Title: Candida albicans precorrin-2 dehydrogenase (MET8)

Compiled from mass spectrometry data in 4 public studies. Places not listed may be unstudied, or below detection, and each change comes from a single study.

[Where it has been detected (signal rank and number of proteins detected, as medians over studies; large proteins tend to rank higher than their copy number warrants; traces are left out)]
* cultured cells: #1500 of 3600 (3 studies, 1400 to 1800)
* bone marrow-derived macrophages (Mus musculus with Candida albicans): #5900 of 9300 (1 study)

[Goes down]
* YNB-NAG vs YNB minimal medium — Candida albicans SC5314 cells — 2.2-fold (n=4)